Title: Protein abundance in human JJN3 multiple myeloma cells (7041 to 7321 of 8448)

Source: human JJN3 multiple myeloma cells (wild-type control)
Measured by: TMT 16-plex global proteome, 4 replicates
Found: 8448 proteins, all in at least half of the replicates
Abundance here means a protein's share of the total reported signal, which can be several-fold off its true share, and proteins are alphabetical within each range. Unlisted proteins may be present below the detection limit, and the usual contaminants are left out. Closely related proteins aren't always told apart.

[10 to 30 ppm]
ABHD17B (Alpha/beta hydrolase domain-containing protein 17B)
ABHD3 (Phospholipase ABHD3)
ADCK5 (Uncharacterized aarF domain-containing protein kinase 5)
ADIPOR1 (Adiponectin receptor protein 1)
AEBP2 (Zinc finger protein AEBP2)
AGTRAP (Type-1 angiotensin II receptor-associated protein)
AIFM2 (Ferroptosis suppressor protein 1)
ALG10B/ALG10 (Dol-P-Glc:Glc(2)Man(9)GlcNAc(2)-PP-Dol alpha-1,2-glucosyltransferase)
AMER1 (APC membrane recruitment protein 1)
ANKS6 (Ankyrin repeat and SAM domain-containing protein 6)
ANO5 (Anoctamin-5)
ANTXR2 (Anthrax toxin receptor 2)
APOBEC3C (DNA dC->dU-editing enzyme APOBEC-3C)
ARHGEF3 (Rho guanine nucleotide exchange factor 3)
ARL8B (ADP-ribosylation factor-like protein 8B)
ARV1 (Protein ARV1)
ASNSD1 (Asparagine synthetase domain-containing protein 1)
ATN1 (Atrophin-1)
ATP8A1 (Phospholipid-transporting ATPase IA)
B4GALT1 (Beta-1,4-galactosyltransferase 1)
BRK1 (Protein BRICK1)
C1orf21 (Uncharacterized protein C1orf21)
C1orf43 (Protein C1orf43)
C5orf24 (UPF0461 protein C5orf24)
CAGE1 (Cancer-associated gene 1 protein)
CASP9 (Caspase-9)
CCDC112 (Coiled-coil domain-containing protein 112)
CCDC141 (Coiled-coil domain-containing protein 141)
CCSER1 (Serine-rich coiled-coil domain-containing protein 1)
CD99L2 (CD99 antigen-like protein 2)
CDK11A (Cyclin-dependent kinase 11A)
CEBPB (CCAAT/enhancer-binding protein beta)
CENPM (Centromere protein M)
CENPO (Centromere protein O)
CEP83 (Centrosomal protein of 83 kDa)
CFL2 (Cofilin-2)
CHKA (Choline kinase alpha)
CHODL (Chondrolectin)
CHSY3 (Chondroitin sulfate synthase 3)
CLDND1 (Claudin domain-containing protein 1)
CLK2 (Dual specificity protein kinase CLK2)
CNOT8 (CCR4-NOT transcription complex subunit 8)
COPRS (Coordinator of PRMT5 and differentiation stimulator)
COX7A2 (Cytochrome c oxidase subunit 7A2, mitochondrial)
CPNE8 (Copine-8)
CRCP (DNA-directed RNA polymerase III subunit RPC9)
CREBRF (CREB3 regulatory factor)
CTDSP1 (Carboxy-terminal domain RNA polymerase II polypeptide A small phosphatase 1)
DCUN1D4 (DCN1-like protein 4)
DEPDC1 (DEP domain-containing protein 1A)
DERL2 (Derlin-2)
DMBT1 (Scavenger receptor cysteine-rich domain-containing protein DMBT1)
DNAJC15 (DnaJ homolog subfamily C member 15)
DNAJC25 (DnaJ homolog subfamily C member 25)
DOLPP1 (Dolichyldiphosphatase 1)
DPH3 (Diphthamide biosynthesis protein 3)
DPY19L3 (Protein C-mannosyl-transferase DPY19L3)
DUSP22 (Dual specificity protein phosphatase 22)
E2F6 (Transcription factor E2F6)
EAF2 (ELL-associated factor 2)
ECHDC3 (Enoyl-CoA hydratase domain-containing protein 3, mitochondrial)
EEF1AKMT4/EEF1AKMT4-ECE2 (EEF1A lysine methyltransferase 4)
EIF4EBP2 (Eukaryotic translation initiation factor 4E-binding protein 2)
EMP3 (Epithelial membrane protein 3)
EP400P1 (Putative EP400-like protein)
ERCC8 (DNA excision repair protein ERCC-8)
ERF (ETS domain-containing transcription factor ERF)
ERGIC2 (Endoplasmic reticulum-Golgi intermediate compartment protein 2)
FADD (FAS-associated death domain protein)
FAM114A1 (Protein NOXP20)
FAM234A (Protein FAM234A)
FANCA (Fanconi anemia group A protein)
FBXO46 (F-box only protein 46)
FBXW2 (F-box/WD repeat-containing protein 2)
FBXW5 (F-box/WD repeat-containing protein 5)
FDX1 (Adrenodoxin, mitochondrial)
FIRRM (FIGNL1-interacting regulator of recombination and mitosis)
FNIP1 (Folliculin-interacting protein 1)
FOXN3 (Forkhead box protein N3)
FURIN (Furin)
G6PC3 (Glucose-6-phosphatase 3)
GALNT10 (Polypeptide N-acetylgalactosaminyltransferase 10)
GATD1 (Glutamine amidotransferase-like class 1 domain-containing protein 1)
GGACT (Gamma-glutamylaminecyclotransferase)
GOLT1B (Vesicle transport protein GOT1B)
GPANK1 (G patch domain and ankyrin repeat-containing protein 1)
GPN3 (GPN-loop GTPase 3)
GPR107 (Protein GPR107)
GPX3 (Glutathione peroxidase 3)
GRK3 (G protein-coupled receptor kinase 3)
GRPEL2 (GrpE protein homolog 2, mitochondrial)
GSTA3 (Glutathione S-transferase A3)
GTF2H5 (General transcription factor IIH subunit 5)
H0YC42 (Tumor protein D52)
HIPK2 (Homeodomain-interacting protein kinase 2)
HS6ST2 (Heparan-sulfate 6-O-sulfotransferase 2)
HYI (Putative hydroxypyruvate isomerase)
ICMT (Protein-S-isoprenylcysteine O-methyltransferase)
ICOSLG (ICOS ligand)
IDUA (Alpha-L-iduronidase)
IFNAR2 (Interferon alpha/beta receptor 2)
IFT122 (Intraflagellar transport protein 122 homolog)
IFT140 (Intraflagellar transport protein 140 homolog)
IFT27 (Intraflagellar transport protein 27 homolog)
IL17RA (Interleukin-17 receptor A)
ILRUN (Protein ILRUN)
IMPA2 (Inositol monophosphatase 2)
INAVA (Innate immunity activator protein)
INHBE (Inhibin beta E chain)
IP6K1 (Inositol hexakisphosphate kinase 1)
JTB (Protein JTB)
KAZN (Kazrin)
KCT2 (Keratinocyte-associated transmembrane protein 2)
KCTD1 (BTB/POZ domain-containing protein KCTD1)
KCTD15 (BTB/POZ domain-containing protein KCTD15)
KIAA0232 (Uncharacterized protein KIAA0232)
KIF16B (Kinesin-like protein KIF16B)
KMT5A (N-lysine methyltransferase KMT5A)
KPTN (KICSTOR complex protein kaptin)
LAMTOR2 (Ragulator complex protein LAMTOR2)
LCA5 (Lebercilin)
LMBRD1 (Lysosomal cobalamin transport escort protein LMBD1)
LRRC8E (Volume-regulated anion channel subunit LRRC8E)
LZTS2 (Leucine zipper putative tumor suppressor 2)
MACIR (Macrophage immunometabolism regulator)
MAFF (Transcription factor MafF)
MAGEA12 (Melanoma-associated antigen 12)
MAGEA3 (Melanoma-associated antigen 3)
MAP3K11 (Mitogen-activated protein kinase kinase kinase 11)
MBLAC1 (Metallo-beta-lactamase domain-containing protein 1)
MDM1 (Nuclear protein MDM1)
MDM2 (E3 ubiquitin-protein ligase Mdm2)
MEF2A (Myocyte-specific enhancer factor 2A)
MICOS10 (MICOS complex subunit MIC10)
MICOS13 (MICOS complex subunit MIC13)
MICU2 (Calcium uptake protein 2, mitochondrial)
MITF (Microphthalmia-associated transcription factor)
MOCS1 (Molybdenum cofactor biosynthesis protein 1)
MRPL34 (Large ribosomal subunit protein bL34m)
NAPB (Beta-soluble NSF attachment protein)
NAV2 (Neuron navigator 2)
NCOA4 (Nuclear receptor coactivator 4)
NDUFB1 (NADH dehydrogenase [ubiquinone] 1 beta subcomplex subunit 1)
NECTIN3 (Nectin-3)
NEK3 (Serine/threonine-protein kinase Nek3)
NFYB (Nuclear transcription factor Y subunit beta)
NR2C2AP (Nuclear receptor 2C2-associated protein)
NUDT12 (NAD-capped RNA hydrolase NUDT12)
OLFML3 (Olfactomedin-like protein 3)
P2RX4 (P2X purinoceptor 4)
PABIR2 (PABIR family member 2)
PALB2 (Partner and localizer of BRCA2)
PARD6G (Partitioning defective 6 homolog gamma)
PCGF6 (Polycomb group RING finger protein 6)
PCYOX1L (Prenylcysteine oxidase 1-like)
PDP2 ([Pyruvate dehydrogenase [acetyl-transferring]]-phosphatase 2, mitochondrial)
PHAF1 (Phagosome assembly factor 1)
PHYKPL (5-phosphohydroxy-L-lysine phospho-lyase)
PLAGL2 (Zinc finger protein PLAGL2)
PLD6 (Mitochondrial cardiolipin hydrolase)
PLEKHA1 (Pleckstrin homology domain-containing family A member 1)
PLEKHN1 (Pleckstrin homology domain-containing family N member 1)
PMAIP1 (Phorbol-12-myristate-13-acetate-induced protein 1)
PNMA1 (Paraneoplastic antigen Ma1)
POLE4 (DNA polymerase epsilon subunit 4)
POLL (DNA polymerase lambda)
POLM (DNA-directed DNA/RNA polymerase mu)
PPP2R2D (Serine/threonine-protein phosphatase 2A 55 kDa regulatory subunit B delta isoform)
PPP3CC (Serine/threonine-protein phosphatase 2B catalytic subunit gamma isoform)
PRKAB2 (5'-AMP-activated protein kinase subunit beta-2)
PRR15 (Proline-rich protein 15)
PSEN1 (Presenilin-1)
PTAR1 (Protein prenyltransferase alpha subunit repeat-containing protein 1)
PTDSS2 (Phosphatidylserine synthase 2)
PTK2 (Focal adhesion kinase 1)
PTP4A3 (Protein tyrosine phosphatase type IVA 3)
RANGRF (Ran guanine nucleotide release factor)
RAPGEF5 (Rap guanine nucleotide exchange factor 5)
RASAL2 (Ras GTPase-activating protein nGAP)
RBX1 (E3 ubiquitin-protein ligase RBX1)
RCBTB2 (RCC1 and BTB domain-containing protein 2)
RCN3 (Reticulocalbin-3)
RECK (Reversion-inducing cysteine-rich protein with Kazal motifs)
RELL1 (RELT-like protein 1)
RFFL (E3 ubiquitin-protein ligase rififylin)
RFX3 (Transcription factor RFX3)
RNF167 (E3 ubiquitin-protein ligase RNF167)
RNF26 (E3 ubiquitin-protein ligase RNF26)
RNF6 (E3 ubiquitin-protein ligase RNF6)
ROGDI (Protein rogdi homolog)
ROMO1 (Reactive oxygen species modulator 1)
RPL26L1 (Ribosomal protein uL24-like)
RPS6KB2 (Ribosomal protein S6 kinase beta-2)
RPS6KC1 (Ribosomal protein S6 kinase delta-1)
SAMD12 (Sterile alpha motif domain-containing protein 12)
SCOC (Short coiled-coil protein)
SEC16B (Protein transport protein Sec16B)
SEPTIN10 (Septin-10)
SFN (14-3-3 protein sigma)
SFXN5 (Sideroflexin-5)
SGK3 (Serine/threonine-protein kinase Sgk3)
SH2B1 (SH2B adapter protein 1)
SIDT2 (SID1 transmembrane family member 2)
SLC12A6 (Solute carrier family 12 member 6)
SLC25A23 (Mitochondrial adenyl nucleotide antiporter SLC25A23)
SLC25A33 (Solute carrier family 25 member 33)
SLC25A51/SLC25A52 (Mitochondrial nicotinamide adenine dinucleotide transporter SLC25A51)
SLC35A4 (SLC35A4 upstream open reading frame protein)
SLC38A2 (Sodium-coupled neutral amino acid symporter 2)
SLC38A9 (Neutral amino acid transporter 9)
SLC41A3 (Solute carrier family 41 member 3)
SLC9A1 (Sodium/hydrogen exchanger 1)
SLCO4C1 (Solute carrier organic anion transporter family member 4C1)
SLFN13 (Schlafen family member 13)
SMPD1 (Sphingomyelin phosphodiesterase)
SNRPC (Small nuclear ribonucleoprotein polypeptide C)
SNRPE (Small nuclear ribonucleoprotein E)
SNX25 (Sorting nexin-25)
SOS2 (Son of sevenless homolog 2)
SPPL2B (Signal peptide peptidase-like 2B)
SS18L2 (SS18-like protein 2)
ST3GAL5 (Lactosylceramide alpha-2,3-sialyltransferase)
ST7 (Suppressor of tumorigenicity 7 protein)
STIL (SCL-interrupting locus protein)
STK35 (Serine/threonine-protein kinase 35)
STN1 (CST complex subunit STN1)
STX2 (Syntaxin-2)
SYTL1 (Synaptotagmin-like protein 1)
TADA1 (Transcriptional adapter 1)
TAF13 (Transcription initiation factor TFIID subunit 13)
TAF5L (TAF5-like RNA polymerase II p300/CBP-associated factor-associated factor 65 kDa subunit 5L)
TAF8 (Transcription initiation factor TFIID subunit 8)
TBC1D14 (TBC1 domain family member 14)
TCN2 (Transcobalamin-2)
TEX30 (Testis-expressed protein 30)
TFCP2 (Alpha-globin transcription factor CP2)
THAP1 (THAP domain-containing protein 1)
TIMM17A (Mitochondrial import inner membrane translocase subunit Tim17-A)
TLCD3A (TLC domain-containing protein 3A)
TM7SF3 (Transmembrane 7 superfamily member 3)
TMCO4 (Transmembrane and coiled-coil domain-containing protein 4)
TMEM168 (Transmembrane protein 168)
TMEM70 (Transmembrane protein 70, mitochondrial)
TMLHE (Trimethyllysine dioxygenase, mitochondrial)
TNFSF9 (Tumor necrosis factor ligand superfamily member 9)
TPRN (Taperin)
TTLL7 (Tubulin polyglutamylase TTLL7)
TUBE1 (Tubulin epsilon chain)
UBALD2 (UBA-like domain-containing protein 2)
UBE2D3 (Ubiquitin-conjugating enzyme E2 D3)
UBE2G2 (Ubiquitin-conjugating enzyme E2 G2)
USP35 (Ubiquitin carboxyl-terminal hydrolase 35)
VMA22 (Vacuolar ATPase assembly protein VMA22)
VTI1A (Vesicle transport through interaction with t-SNAREs homolog 1A)
VWA5A (von Willebrand factor A domain-containing protein 5A)
WDR17 (WD repeat-containing protein 17)
WHR1 (Winged helix repair factor 1)
XAF1 (XIAP-associated factor 1)
XYLT1 (Xylosyltransferase 1)
ZBTB5 (Zinc finger and BTB domain-containing protein 5)
ZC3HAV1L (Zinc finger CCCH-type antiviral protein 1-like)
ZCRB1 (Zinc finger CCHC-type and RNA-binding motif-containing protein 1)
ZDBF2 (DBF4-type zinc finger-containing protein 2)
ZER1 (Protein zer-1 homolog)
ZFAND3 (AN1-type zinc finger protein 3)
ZFAND5 (AN1-type zinc finger protein 5)
ZFTRAF1 (Zinc finger TRAF-type-containing protein 1)
ZFYVE21 (Zinc finger FYVE domain-containing protein 21)
ZMIZ1 (Zinc finger MIZ domain-containing protein 1)
ZNF174 (Zinc finger protein 174)
ZNF195 (Zinc finger protein 195)
ZNF317 (Zinc finger protein 317)
ZNF33A (Zinc finger protein 33A)
ZNF428 (Zinc finger protein 428)
ZNF496 (Zinc finger protein 496)
ZNF587/ZNF417 (Zinc finger protein 587)
ZNF655 (Zinc finger protein 655)
ZNF688 (Zinc finger protein 688)
ZNF771 (Zinc finger protein 771)
ZNF783 (Zinc finger protein 783)
ZNF852/ZKSCAN7 (Zinc finger protein 852)